## Protein content of cultured human skin fibroblasts from healthy donors and Refsum disease patients (1 to 372 of 745)

Primary skin fibroblasts from healthy donors and from patients with Refsum disease were grown to confluence for four days, with or without phytol. Phytol is a plant-derived alcohol that cells convert to phytanic acid. Refsum disease patients cannot break down phytanic acid because peroxisomal alpha-oxidation is defective. This list pools the cellular proteome across donors and treatments.

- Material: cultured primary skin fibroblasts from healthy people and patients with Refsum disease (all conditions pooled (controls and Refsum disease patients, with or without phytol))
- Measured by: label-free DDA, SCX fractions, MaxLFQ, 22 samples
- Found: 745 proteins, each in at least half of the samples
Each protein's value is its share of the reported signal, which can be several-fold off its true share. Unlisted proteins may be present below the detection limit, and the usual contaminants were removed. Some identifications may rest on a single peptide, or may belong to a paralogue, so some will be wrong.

gene,protein,abundance (%),seen_in
VIM,Vimentin,5.6,22/22
ACTG1,"Actin, cytoplasmic 2",4.9,22/22
EEF1A1/EEF1A1P5/EEF1A2,Elongation factor 1-alpha 1,2.4,22/22
FLNA,Filamin-A,1.2,22/22
ANXA2/ANXA2P2,Annexin A2,1.1,22/22
AHNAK/NRIP1,Neuroblast differentiation-associated protein AHNAK,1,22/22
LDHA/LDHAL6A,L-lactate dehydrogenase A chain,1,22/22
PKM,Pyruvate kinase PKM,0.99,22/22
GAPDH,Glyceraldehyde-3-phosphate dehydrogenase,0.75,22/22
TUBA1B,Tubulin alpha-1B chain,0.62,22/22
LMNA/SPATA1,Prelamin-A/C,0.6,22/22
ENO1,Alpha-enolase,0.57,22/22
ANXA5,Annexin A5,0.49,22/22
MYH9/CFAP58/ACIN1/…,Myosin-9,0.46,22/22
P4HB,Protein disulfide-isomerase,0.43,22/22
ANXA6,Annexin A6,0.4,22/22
PLEC,Plectin,0.4,22/22
H2BC21/H2BC3/H2BC17/…,Histone H2B type 2-E,0.39,22/22
H3C1/H3-4/H3-5,Histone H3.1,0.39,22/22
ALDOA,Fructose-bisphosphate aldolase A,0.35,22/22
ACTN4,Alpha-actinin-4,0.35,22/22
HSP90B1/HSP90B2P,Endoplasmin,0.35,22/22
PGK1,Phosphoglycerate kinase 1,0.33,22/22
EEF2,Elongation factor 2,0.33,22/22
TUBB4B,Tubulin beta-4B chain,0.32,22/22
MSN,Moesin,0.31,22/22
HSPA8,Heat shock cognate 71 kDa protein,0.29,22/22
TLN1,Talin-1,0.27,22/22
PDIA3,Protein disulfide-isomerase A3,0.26,22/22
TPI1,Triosephosphate isomerase,0.25,22/22
RPS27A/UBA52/UBB/…,Ubiquitin-ribosomal protein eS31 fusion protein,0.24,22/22
FN1,Fibronectin,0.24,22/22
HNRNPK,Heterogeneous nuclear ribonucleoprotein K,0.24,22/22
ACTN1/ACTN3,Alpha-actinin-1,0.23,22/22
HSP90AB1/HSP90AB3P,Heat shock protein HSP 90-beta,0.23,22/22
CLTC,Clathrin heavy chain 1,0.22,22/22
SERPINH1,Serpin H1,0.21,22/22
UBA1,Ubiquitin-like modifier-activating enzyme 1,0.2,22/22
CD44,CD44 antigen,0.2,22/22
VCP,Transitional endoplasmic reticulum ATPase,0.19,22/22
H1-4,Histone H1.4,0.18,21/22
FLNB,Filamin-B,0.18,22/22
HSP90AA1/HSP90AA5P/HSP90AA2P/…,Heat shock protein HSP 90-alpha,0.18,22/22
CALD1,Caldesmon,0.17,21/22
HNRNPU,Heterogeneous nuclear ribonucleoprotein U,0.17,22/22
VCL,Vinculin,0.17,22/22
TKT,Transketolase,0.17,22/22
HSPA5,Endoplasmic reticulum chaperone BiP,0.17,22/22
YWHAZ,14-3-3 protein zeta/delta,0.15,22/22
SFPQ,"Splicing factor, proline- and glutamine-rich",0.15,22/22
XRCC5,X-ray repair cross-complementing protein 5,0.14,22/22
MVP,Major vault protein,0.14,22/22
GSN/DNAI7,Gelsolin,0.14,22/22
GANAB,Neutral alpha-glucosidase AB,0.14,22/22
PRKDC,DNA-dependent protein kinase catalytic subunit,0.14,22/22
EHD2,EH domain-containing protein 2,0.13,22/22
CTSB,Cathepsin B,0.13,22/22
HNRNPA2B1,Heterogeneous nuclear ribonucleoproteins A2/B1,0.13,22/22
FSCN1,Fascin,0.13,22/22
TPM4/CCDC57,Tropomyosin alpha-4 chain,0.13,22/22
CSE1L,Exportin-2,0.13,17/22
IQGAP1,Ras GTPase-activating-like protein IQGAP1,0.12,22/22
WDR1,WD repeat-containing protein 1,0.12,22/22
DPYSL2,Dihydropyrimidinase-related protein 2,0.12,22/22
CAVIN1,Caveolae-associated protein 1,0.12,21/22
MYOF/ACAT1,Myoferlin,0.11,20/22
NCL,Nucleolin,0.11,22/22
DYNC1H1,Cytoplasmic dynein 1 heavy chain 1,0.11,21/22
ITGB1,Integrin beta-1,0.11,21/22
ANXA1,Annexin A1,0.11,22/22
SYNCRIP,Heterogeneous nuclear ribonucleoprotein Q,0.099,22/22
H2BC13/H2BC14/H2BC15/…,Histone H2B type 1-L,0.099,22/22
H1-5,Histone H1.5,0.097,17/22
MAP4,Microtubule-associated protein 4,0.096,22/22
HNRNPH1,Heterogeneous nuclear ribonucleoprotein H,0.092,22/22
EEF1G,Elongation factor 1-gamma,0.092,22/22
HSPA1B/HSPA1A,Heat shock 70 kDa protein 1B,0.09,22/22
CFL1,Cofilin-1,0.088,22/22
SND1,Staphylococcal nuclease domain-containing protein 1,0.084,22/22
PPIB,Peptidyl-prolyl cis-trans isomerase B,0.083,22/22
NPM1,Nucleophosmin,0.083,21/22
ACLY,ATP-citrate synthase,0.083,22/22
LGALS1,Galectin-1,0.082,21/22
CKAP4/ZFYVE19,Cytoskeleton-associated protein 4,0.081,22/22
CALR,Calreticulin,0.081,22/22
GARS1,Glycine--tRNA ligase,0.08,22/22
COL12A1,Collagen alpha-1(XII) chain,0.079,18/22
HNRNPM,Heterogeneous nuclear ribonucleoprotein M,0.078,22/22
RPS3A,Small ribosomal subunit protein eS1,0.077,22/22
DDX39B,Spliceosome RNA helicase DDX39B,0.075,22/22
P4HA2,Prolyl 4-hydroxylase subunit alpha-2,0.075,20/22
XRCC6,X-ray repair cross-complementing protein 6,0.073,22/22
CAPN2,Calpain-2 catalytic subunit,0.073,22/22
RPL3/RPL3L,Large ribosomal subunit protein uL3,0.073,19/22
ANPEP,Aminopeptidase N,0.071,21/22
LDHB,L-lactate dehydrogenase B chain,0.07,21/22
CAND1/CAND2,Cullin-associated NEDD8-dissociated protein 1,0.069,22/22
DHX9,ATP-dependent RNA helicase A,0.068,22/22
P4HA1,Prolyl 4-hydroxylase subunit alpha-1,0.068,20/22
PFKP,"ATP-dependent 6-phosphofructokinase, platelet type",0.068,22/22
PPIA/PPIAL4A/PPIAL4F/…,Peptidyl-prolyl cis-trans isomerase A,0.067,22/22
RPN1,Dolichyl-diphosphooligosaccharide--protein glycosyltransferase subunit 1,0.066,22/22
HNRNPL,Heterogeneous nuclear ribonucleoprotein L,0.066,22/22
NONO,Non-POU domain-containing octamer-binding protein,0.065,22/22
HNRNPA1/HNRNPA1L2,Heterogeneous nuclear ribonucleoprotein A1,0.064,22/22
DDX17,Probable ATP-dependent RNA helicase DDX17,0.064,22/22
CAP1,Adenylyl cyclase-associated protein 1,0.064,21/22
HMGB1/HMGB1P1,High mobility group protein B1,0.064,17/22
S100A6,Protein S100-A6,0.063,20/22
MACROH2A1,Core histone macro-H2A.1,0.062,22/22
CCT8,T-complex protein 1 subunit theta,0.062,22/22
RPL8,Large ribosomal subunit protein uL2,0.061,21/22
SEPTIN9,Septin-9,0.059,22/22
GPI/SIX5,Glucose-6-phosphate isomerase,0.058,20/22
COPA,Coatomer subunit alpha,0.057,22/22
MYO1C,Unconventional myosin-Ic,0.056,21/22
TIMP3,Metalloproteinase inhibitor 3,0.056,21/22
THBS1,Thrombospondin-1,0.056,22/22
PFN1,Profilin-1,0.056,22/22
RPS4X,"Small ribosomal subunit protein eS4, X isoform",0.053,22/22
RACK1,Small ribosomal subunit protein RACK1,0.052,22/22
AARS1,"Alanine--tRNA ligase, cytoplasmic",0.051,22/22
RPS25,Small ribosomal subunit protein eS25,0.051,21/22
EIF4A1,Eukaryotic initiation factor 4A-I,0.05,22/22
DDB1,DNA damage-binding protein 1,0.05,22/22
RPL22,Large ribosomal subunit protein eL22,0.049,22/22
PA2G4,Proliferation-associated protein 2G4,0.049,22/22
COL1A2,Collagen alpha-2(I) chain,0.047,20/22
ILF3,Interleukin enhancer-binding factor 3,0.047,22/22
PRDX1,Peroxiredoxin-1,0.046,22/22
RNH1,Ribonuclease inhibitor,0.046,22/22
EPRS1,Bifunctional glutamate/proline--tRNA ligase,0.044,21/22
HNRNPA3,Heterogeneous nuclear ribonucleoprotein A3,0.044,21/22
CCN1,CCN family member 1,0.044,19/22
H4C1,Histone H4,0.042,13/22
RPS23,Small ribosomal subunit protein uS12,0.042,22/22
CCT3,T-complex protein 1 subunit gamma,0.041,22/22
HNRNPD,Heterogeneous nuclear ribonucleoprotein D0,0.04,22/22
TARS1/TARS3,"Threonine--tRNA ligase 1, cytoplasmic",0.04,22/22
YARS1,"Tyrosine--tRNA ligase, cytoplasmic",0.04,21/22
PLS3/PLS1,Plastin-3,0.038,22/22
SF3B3,Splicing factor 3B subunit 3,0.038,22/22
GDI2,Rab GDP dissociation inhibitor beta,0.038,22/22
SPTBN1/SPTB,"Spectrin beta chain, non-erythrocytic 1",0.038,20/22
PSMD2,26S proteasome non-ATPase regulatory subunit 2,0.038,22/22
TXNDC5,Thioredoxin domain-containing protein 5,0.037,22/22
MATR3,Matrin-3,0.036,19/22
NPEPPS/NPEPPSL1,Puromycin-sensitive aminopeptidase,0.036,22/22
SEPTIN11/SEPTIN6,Septin-11,0.035,21/22
RPL6,Large ribosomal subunit protein eL6,0.035,20/22
CCT5,T-complex protein 1 subunit epsilon,0.035,20/22
NNMT,Nicotinamide N-methyltransferase,0.035,21/22
RRBP1/NIN,Ribosome-binding protein 1,0.035,18/22
ATP2B4/ATP2B3/ATP2B2,Plasma membrane calcium-transporting ATPase 4,0.034,22/22
SPTAN1,"Spectrin alpha chain, non-erythrocytic 1",0.034,20/22
PLOD2,"Procollagen-lysine,2-oxoglutarate 5-dioxygenase 2",0.034,17/22
SEPTIN2,Septin-2,0.034,20/22
HP1BP3,Heterochromatin protein 1-binding protein 3,0.034,21/22
MYL6,Myosin light polypeptide 6,0.033,22/22
STAT1,Signal transducer and activator of transcription 1-alpha/beta,0.033,21/22
ACTC1/ACTA1,"Actin, alpha cardiac muscle 1",0.032,22/22
EFTUD2,116 kDa U5 small nuclear ribonucleoprotein component,0.032,18/22
RPS11,Small ribosomal subunit protein uS17,0.032,20/22
PRDX6,Peroxiredoxin-6,0.032,22/22
PDIA4,Protein disulfide-isomerase A4,0.032,20/22
RPL4,Large ribosomal subunit protein uL4,0.031,19/22
CCT6A,T-complex protein 1 subunit zeta,0.031,21/22
NT5E,5'-nucleotidase,0.031,20/22
TUBB6,Tubulin beta-6 chain,0.031,22/22
RPL21,Large ribosomal subunit protein eL21,0.03,16/22
HSPD1,"60 kDa heat shock protein, mitochondrial",0.03,21/22
RPL27,Large ribosomal subunit protein eL27,0.03,18/22
HDLBP,Vigilin,0.03,21/22
MARCKS,Myristoylated alanine-rich C-kinase substrate,0.03,19/22
S100A4,Protein S100-A4,0.03,17/22
GFPT1,Glutamine--fructose-6-phosphate aminotransferase [isomerizing] 1,0.029,21/22
COPB2,Coatomer subunit beta',0.029,22/22
ARHGDIA,Rho GDP-dissociation inhibitor 1,0.029,22/22
RPL29,Large ribosomal subunit protein eL29,0.029,14/22
HNRNPUL2,Heterogeneous nuclear ribonucleoprotein U-like protein 2,0.029,16/22
PRDX4,Peroxiredoxin-4,0.029,22/22
CORO1C/CORO6,Coronin-1C,0.029,21/22
AP2B1,AP-2 complex subunit beta,0.029,22/22
LMO7,LIM domain only protein 7,0.028,18/22
SF3B1,Splicing factor 3B subunit 1,0.028,21/22
RPL19,Large ribosomal subunit protein eL19,0.028,16/22
LASP1,LIM and SH3 domain protein 1,0.027,22/22
TPM1,Tropomyosin alpha-1 chain,0.027,20/22
PDCD6IP,Programmed cell death 6-interacting protein,0.027,20/22
SEPTIN7/SEPTIN14,Septin-7,0.027,22/22
HK1/HKDC1,Hexokinase-1,0.027,20/22
COL6A1,Collagen alpha-1(VI) chain,0.027,17/22
CANX,Calnexin,0.026,20/22
TCP1,T-complex protein 1 subunit alpha,0.026,21/22
TXNRD1,"Thioredoxin reductase 1, cytoplasmic",0.026,20/22
MYL12B/MYL12A,Myosin regulatory light chain 12B,0.026,22/22
TALDO1,Transaldolase,0.026,16/22
KPNB1,Importin subunit beta-1,0.026,21/22
STIP1,Stress-induced-phosphoprotein 1,0.026,22/22
RPL18A,Large ribosomal subunit protein eL20,0.026,19/22
SEC31A,Protein transport protein Sec31A,0.026,22/22
EIF2S3/EIF2S3B,Eukaryotic translation initiation factor 2 subunit 3,0.026,21/22
GNS,N-acetylglucosamine-6-sulfatase,0.025,18/22
ACTR3/ACTR3B/ACTR3C,Actin-related protein 3,0.025,22/22
EIF5A/EIF5AL1/EIF5A2,Eukaryotic translation initiation factor 5A-1,0.025,22/22
PABPC1/PABPC3/PABPC1L/…,Polyadenylate-binding protein 1,0.025,19/22
SARS1,"Serine--tRNA ligase, cytoplasmic",0.025,22/22
ATP1A1/ATP1A3,Sodium/potassium-transporting ATPase subunit alpha-1,0.024,22/22
ADH5,Alcohol dehydrogenase class-3,0.024,22/22
FKBP9/FKBP9P1,Peptidyl-prolyl cis-trans isomerase FKBP9,0.024,18/22
PRPF8,Pre-mRNA-processing-splicing factor 8,0.023,18/22
MME,Neprilysin,0.023,19/22
RPL5,Large ribosomal subunit protein uL18,0.023,19/22
PSMC1,26S proteasome regulatory subunit 4,0.023,21/22
POTEE/POTEF/POTEA/…,POTE ankyrin domain family member E,0.023,18/22
SCARB2,Lysosome membrane protein 2,0.023,20/22
NARS1,"Asparagine--tRNA ligase, cytoplasmic",0.023,22/22
CLIC1,Chloride intracellular channel protein 1,0.023,21/22
EIF4G1/C7orf57,Eukaryotic translation initiation factor 4 gamma 1,0.023,19/22
RPL27A,Large ribosomal subunit protein uL15,0.023,18/22
IPO5/RANBP6,Importin-5,0.023,22/22
COPG1,Coatomer subunit gamma-1,0.023,22/22
GNB1/GNB3,Guanine nucleotide-binding protein G(I)/G(S)/G(T) subunit beta-1,0.023,21/22
PDLIM7,PDZ and LIM domain protein 7,0.022,22/22
DARS1,"Aspartate--tRNA ligase, cytoplasmic",0.022,18/22
VPS35,Vacuolar protein sorting-associated protein 35,0.022,20/22
HADHA,"Trifunctional enzyme subunit alpha, mitochondrial",0.022,21/22
DBN1,Drebrin,0.022,19/22
NIBAN2,Protein Niban 2,0.022,20/22
CCT7,T-complex protein 1 subunit eta,0.022,18/22
ARPC2,Actin-related protein 2/3 complex subunit 2,0.022,20/22
CCT4,T-complex protein 1 subunit delta,0.022,15/22
HNRNPC/HNRNPCL4/HNRNPCL1/…,Heterogeneous nuclear ribonucleoproteins C1/C2,0.022,21/22
CNN3,Calponin-3,0.022,21/22
PRDX2,Peroxiredoxin-2,0.022,22/22
TRIM28,Transcription intermediary factor 1-beta,0.021,21/22
COL1A1,Collagen alpha-1(I) chain,0.021,18/22
MYO1B,Unconventional myosin-Ib,0.021,20/22
ERO1A,ERO1-like protein alpha,0.021,19/22
TNC,Tenascin,0.021,18/22
TGM2/TGM4/TGM5,Protein-glutamine gamma-glutamyltransferase 2,0.021,21/22
ESYT1,Extended synaptotagmin-1,0.021,22/22
YWHAQ,14-3-3 protein theta,0.021,22/22
CYB5R3,NADH-cytochrome b5 reductase 3,0.021,19/22
CAPN1,Calpain-1 catalytic subunit,0.02,21/22
CALU,Calumenin,0.02,19/22
UGDH,UDP-glucose 6-dehydrogenase,0.02,21/22
VDAC1,Non-selective voltage-gated ion channel VDAC1,0.02,21/22
GNAI2/GNAI1/GNAT1/…,Guanine nucleotide-binding protein G(i) subunit alpha-2,0.02,20/22
PYGB,"Glycogen phosphorylase, brain form",0.02,18/22
EEA1,Early endosome antigen 1,0.02,18/22
MAP1B,Microtubule-associated protein 1B,0.02,21/22
LRP1,Prolow-density lipoprotein receptor-related protein 1,0.02,17/22
ALCAM,CD166 antigen,0.019,18/22
DPP4,Dipeptidyl peptidase 4,0.019,17/22
ANXA4,Annexin A4,0.019,21/22
RPS26/RPS26P11,Small ribosomal subunit protein eS26,0.019,20/22
YWHAE,14-3-3 protein epsilon,0.019,21/22
UGP2,UTP--glucose-1-phosphate uridylyltransferase,0.019,19/22
THY1,Thy-1 membrane glycoprotein,0.019,13/22
PSAT1,Phosphoserine aminotransferase,0.019,20/22
PPP1R12A,Protein phosphatase 1 regulatory subunit 12A,0.019,16/22
DSP,Desmoplakin,0.019,20/22
TUBB,Tubulin beta chain,0.019,12/22
PEBP1,Phosphatidylethanolamine-binding protein 1,0.019,21/22
CTSD,Cathepsin D,0.019,21/22
PSMD3,26S proteasome non-ATPase regulatory subunit 3,0.018,21/22
FTH1,Ferritin heavy chain,0.018,21/22
RPS12,Small ribosomal subunit protein eS12,0.018,21/22
CTSZ,Cathepsin Z,0.018,19/22
SNRNP200,U5 small nuclear ribonucleoprotein 200 kDa helicase,0.018,19/22
ATP5F1A,"ATP synthase F(1) complex subunit alpha, mitochondrial",0.018,21/22
HSPA4,Heat shock 70 kDa protein 4,0.018,19/22
RPS14,Small ribosomal subunit protein uS11,0.018,19/22
DDX3X/DDX3Y/DDX4,ATP-dependent RNA helicase DDX3X,0.017,14/22
LMNB2,Lamin-B2,0.017,20/22
RPS8,Small ribosomal subunit protein eS8,0.017,16/22
RPL11,Large ribosomal subunit protein uL5,0.017,19/22
ARCN1,Coatomer subunit delta,0.017,22/22
USP14,Ubiquitin carboxyl-terminal hydrolase 14,0.017,18/22
GLUD1/GLUD2,"Glutamate dehydrogenase 1, mitochondrial",0.017,20/22
DDOST,Dolichyl-diphosphooligosaccharide--protein glycosyltransferase 48 kDa subunit,0.017,19/22
EEF1D,Elongation factor 1-delta,0.017,22/22
YWHAG,14-3-3 protein gamma,0.017,22/22
PFKL,"ATP-dependent 6-phosphofructokinase, liver type",0.017,18/22
CAPZB,F-actin-capping protein subunit beta,0.017,22/22
COL6A3,Collagen alpha-3(VI) chain,0.016,20/22
CSRP1,Cysteine and glycine-rich protein 1,0.016,20/22
LIMA1,LIM domain and actin-binding protein 1,0.016,18/22
H1-0,Histone H1.0,0.016,18/22
EIF2S1,Eukaryotic translation initiation factor 2 subunit 1,0.016,18/22
RTN4,Reticulon-4,0.016,14/22
IARS1,"Isoleucine--tRNA ligase, cytoplasmic",0.016,18/22
ST13/ST13P4/ST13P5,Hsc70-interacting protein,0.016,21/22
ALDOC,Fructose-bisphosphate aldolase C,0.016,22/22
DHX15,ATP-dependent RNA helicase DHX15,0.016,20/22
RPS16,Small ribosomal subunit protein uS9,0.016,20/22
ARPC1B,Actin-related protein 2/3 complex subunit 1B,0.016,19/22
CCAR2,Cell cycle and apoptosis regulator protein 2,0.016,22/22
PML,Protein PML,0.016,17/22
SEC23A/SEC23B,Protein transport protein Sec23A,0.016,22/22
NOP56,Nucleolar protein 56,0.015,18/22
RPL23,Large ribosomal subunit protein uL14,0.015,21/22
ATP2A2/ATP2A1/ATP2A3,Sarcoplasmic/endoplasmic reticulum calcium ATPase 2,0.015,22/22
PLOD1,"Procollagen-lysine,2-oxoglutarate 5-dioxygenase 1",0.015,17/22
PSMC2,26S proteasome regulatory subunit 7,0.015,22/22
CAMK2D/CAMK2A,Calcium/calmodulin-dependent protein kinase type II subunit delta,0.015,20/22
RPL26,Large ribosomal subunit protein uL24,0.015,15/22
PHGDH,D-3-phosphoglycerate dehydrogenase,0.015,20/22
RPS18,Small ribosomal subunit protein uS13,0.015,19/22
RPS6,Small ribosomal subunit protein eS6,0.015,19/22
RPL7A,Large ribosomal subunit protein eL8,0.015,19/22
FHL1,Four and a half LIM domains protein 1,0.015,17/22
G6PD,Glucose-6-phosphate 1-dehydrogenase,0.015,20/22
HNRNPR,Heterogeneous nuclear ribonucleoprotein R,0.015,20/22
HNRNPF,Heterogeneous nuclear ribonucleoprotein F,0.015,18/22
DDX1,ATP-dependent RNA helicase DDX1,0.015,22/22
BSG,Basigin,0.014,20/22
PDIA6,Protein disulfide-isomerase A6,0.014,19/22
ITGA2,Integrin alpha-2,0.014,18/22
PSMD1,26S proteasome non-ATPase regulatory subunit 1,0.014,20/22
PSMC5/AFG2A,26S proteasome regulatory subunit 8,0.014,18/22
RPS20,Small ribosomal subunit protein uS10,0.014,22/22
RPS9,Small ribosomal subunit protein uS4,0.014,16/22
HSPA9,"Stress-70 protein, mitochondrial",0.014,20/22
ATIC,Bifunctional purine biosynthesis protein ATIC,0.014,19/22
PGRMC1,Membrane-associated progesterone receptor component 1,0.014,22/22
RECQL,ATP-dependent DNA helicase Q1,0.014,19/22
COL6A2,Collagen alpha-2(VI) chain,0.014,17/22
IFI16/PYHIN1,Gamma-interferon-inducible protein 16,0.014,22/22
CTTN,Src substrate cortactin,0.014,19/22
PSMA1,Proteasome subunit alpha type-1,0.014,15/22
AHCY,Adenosylhomocysteinase,0.014,21/22
IPO7/IPO8,Importin-7,0.014,18/22
ATP5F1B,"ATP synthase F(1) complex subunit beta, mitochondrial",0.013,14/22
ANXA11/ANXA13,Annexin A11,0.013,19/22
CUL4B,Cullin-4B,0.013,19/22
ACTR2,Actin-related protein 2,0.013,16/22
ZYX,Zyxin,0.013,16/22
JUP,Junction plakoglobin,0.013,19/22
PGM1,Phosphoglucomutase-1,0.013,19/22
CAT,Catalase,0.013,21/22
RAI14,Ankycorbin,0.013,17/22
RPL23A,Large ribosomal subunit protein uL23,0.013,15/22
CNN2,Calponin-2,0.013,22/22
SRSF1,Serine/arginine-rich splicing factor 1,0.013,19/22
ESD,S-formylglutathione hydrolase,0.012,18/22
RALY,RNA-binding protein Raly,0.012,19/22
PGD,"6-phosphogluconate dehydrogenase, decarboxylating",0.012,19/22
EIF4A3,Eukaryotic initiation factor 4A-III,0.012,13/22
MTHFD1,"C-1-tetrahydrofolate synthase, cytoplasmic",0.012,20/22
TARDBP,TAR DNA-binding protein 43,0.012,20/22
HSPB1,Heat shock protein beta-1,0.012,19/22
RARS1,"Arginine--tRNA ligase, cytoplasmic",0.012,17/22
NME2/NME2P1,Nucleoside diphosphate kinase B,0.012,20/22
COPB1,Coatomer subunit beta,0.012,20/22
PSMA4,Proteasome subunit alpha type-4,0.012,22/22
HEXB,Beta-hexosaminidase subunit beta,0.012,18/22
PSMC4,26S proteasome regulatory subunit 6B,0.012,15/22
PRPS1,Ribose-phosphate pyrophosphokinase 1,0.012,16/22
RTCB,RNA-splicing ligase RtcB homolog,0.012,20/22
SF3A1,Splicing factor 3A subunit 1,0.012,18/22
PRKAR1A/PRKAR1B,cAMP-dependent protein kinase type I-alpha regulatory subunit,0.012,19/22
RBMX/RCOR2,"RNA-binding motif protein, X chromosome",0.012,20/22
PSMA7/PSMA8,Proteasome subunit alpha type-7,0.012,22/22
AP2A1,AP-2 complex subunit alpha-1,0.012,17/22
KIF5B/KIF5A,Kinesin-1 heavy chain,0.012,19/22
IMPDH2,Inosine-5'-monophosphate dehydrogenase 2,0.012,17/22
RPL24,Large ribosomal subunit protein eL24,0.012,15/22
RPL18,Large ribosomal subunit protein eL18,0.012,17/22
ILF2,Interleukin enhancer-binding factor 2,0.012,19/22
VDAC2,Non-selective voltage-gated ion channel VDAC2,0.011,21/22

Vimentin and cytoplasmic actin lead the list, and the glycolytic enzymes (LDHA, PKM, GAPDH, ENO1, ALDOA, PGK1, TPI1) and annexins are also abundant. These are typical of cultured mesenchymal cells. Fibronectin, the collagen chaperone serpin H1 and CD44 fit a fibroblast identity, and ER folding chaperones (P4HB, PDIA3, endoplasmin, BiP) are prominent, as expected for matrix-secreting cells. Values are shares of total protein intensity, not absolute amounts. The 22 replicates come from 11 donor cell lines, each cultured with and without phytol.